Eph, Receptor protein-tyrosine kinase in Drosophila melanogaster

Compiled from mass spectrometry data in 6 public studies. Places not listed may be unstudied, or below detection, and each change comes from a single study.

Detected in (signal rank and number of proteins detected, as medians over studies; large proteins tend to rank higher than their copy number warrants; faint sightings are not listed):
- head | no. 3900 of 5800 (2 studies, 3500 to 4200)
- prepupa | no. 4700 of 6900 (1 study)

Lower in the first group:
- indirect flight muscles of adult Drosophila melanogaster; salm knockdown vs wild type: 2x (n=2)
- Drosophila S2R+ cells; Fl(2)d knockdown vs lacZ control knockdown: 1.9x (n=4)

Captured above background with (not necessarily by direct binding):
- anti-GFP pull-downs from Drosophila S2 cells vs anti-GFP pull-downs from Drosophila S2 cells expressing GFP; detour:GFP pull-down vs GFP alone: quantified only in detour:GFP (n=3)